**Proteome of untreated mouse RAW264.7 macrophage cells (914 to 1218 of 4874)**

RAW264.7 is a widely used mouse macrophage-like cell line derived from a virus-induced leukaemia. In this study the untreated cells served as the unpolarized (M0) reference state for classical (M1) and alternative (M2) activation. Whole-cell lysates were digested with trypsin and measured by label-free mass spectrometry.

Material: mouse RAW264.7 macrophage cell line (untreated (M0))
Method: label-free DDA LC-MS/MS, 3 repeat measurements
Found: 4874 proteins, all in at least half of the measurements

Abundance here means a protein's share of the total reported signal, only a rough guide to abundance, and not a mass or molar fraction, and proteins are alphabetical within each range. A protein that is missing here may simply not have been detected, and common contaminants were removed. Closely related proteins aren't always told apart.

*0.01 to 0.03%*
Acaca; Acadm; Acin1; Aco1; Acot2; Acot7; Acot9; Adprh; Agps; Ahcyl1; Aldh16a1; Alg8; Alox5; Anxa7; Ap1b1; Ap1g1; Ap3b1; Arfgef2; Arhgap1; Arih1.
As3mt; Asah1; Asl; Atad3a; Atg7; Atp2b1; Atp5f1d; Atp5if1; Atp5pf; Atxn2l; Bag1; Baz1b; Bcap31; Bclaf1; Bin1; Blvrb; Bop1; Brix1; Bzw2; Cab39.
Cat; Ccdc86; Cdc5l; Cdk1; Cdv3; Cgas; Chordc1; Chp1; Cisd1; Clip2; Cluh; Cnot1; Cops2; Cops4; Coro1b; Coro7; Cox6a1; Cox7a2; Cpne3; Cryzl1.
Csnk1a1; Cstb; Ctc1; Cul3; Cul5; Cwc22; Cyc1; Dad1; Dbt; Dcps; Dctn2; Ddx19a; Ddx24; Ddx42; Ddx6; Dgkz; Dhfr; Diaph1; Dnaja2; Dnajc8.
Dock8; Dpp3; Drg2; Dync1i2; Ebna1bp2; Echs1; Edc4; Eif2a; Eif3j2; Eif3k; Eif3m; Eif4e; Eif4h; Eif5; Elob; Eloc; Emc1; Emc10; Eml2; Erh.
FAM120A; Fcer1g; Fgd3; Fhl3; Gatd3; Gba1; Get3; Gfm1; Git1; Gls; Gmps; Gnb2; Gng5; Gnpda1; Gns; Gpnmb; Grb2; Gripap1; Grpel1; H2ac21.
Hck; Hk3; Hnrnpll; Hnrnpul1; Hpcal1; Hyi; Ifi204; Ifi30; Ifi44; Ilk; Impa1; Lcp2; Lig1; Lims1; Lipa; Lnpep; Lpxn; Lsm4; Lsp1; Lta4h.
Magoh; Mapk3; Mapkapk2; Mbd2; Mcts1; Metap2; Mri1; Mrto4; Msh2; Msh6; Msr1; Mtpn; Mtx1; Myo1g; Naa25; Nans; Nap1l4; Napa; Ncf4; Nckap1l.
Ndrg1; Ndrg2; Ndufa9; Nek9; Nifk; Nip7; Nmral1; Nnt; Noc3l; Nomo1; Npc2; Npepps; Nrdc; Nucb2; Nudt5; Nup155; Nup160; Nutf2; Oas1a; Osbpl8.
Otub1; Oxsr1; Pafah1b2; Parp9; Pcca; Pdap1; Pdha1; Pes1; Pgam2; Pgm1; Picalm; Pitrm1; Plekho2; Plp2; Pola2; Polr2b; Ppm1g; Ppp1r7; Ppp2r2a; Prdx3.
Prkra; Prpf6; Prpsap2; Psmb5; Psmb7; Psmb8; Psmd14; Psmd8; Psme3; Psph; Ptpa; Pycr2; Protein Njmu-R1 (Q9CYI0); Qdpr; Rab1b; Rab6a; Rad50; Ranbp3; Rap1b; Rbbp4.
Rbm14; Rbm25; Rbm3; Rcc1; Rdx; Rexo2; Rfc4; Ric8a; Rpa1; Rpl22l1; Rps27l; Rps29; Rrs1; RTRAF; Sacm1l; Sar1b; Sbds; Sec22b; Sec23b; Septin7.
Septin9; Sf3a3; Shtn1; Slc1a5; Slc25a13; Smarca4; Smarcc1; Snrpa1; Snx12; Snx2; Snx3; Snx9; Soat1; Spcs2; Spr; Sqstm1; Srp54; Srp68; Srpra; Srprb.
Srsf5; Srsf6; Ssr4; Stat1; Suclg2; Sugt1; Swap70; Taok3; Tbc1d15; Tbca; Tbcb; Tcerg1; Tdrkh; Thop1; Timm13; Timm50; Tmed2; Tmod3; Tmx3; Tnpo3.
Tomm40; Tomm70; Tor1aip1; Tpd52; Tra2b; Trim25; Tsn; Txndc12; U2af1; Ube2i; Ube2k; Ube2m; Ubqln1; Ubtf; Uchl3; Uchl5; Ugt1a7; Uqcrfs1; Usp7; Usp9x.
Vapb; Vps26a; Vps4b; Ykt6; Zpr1.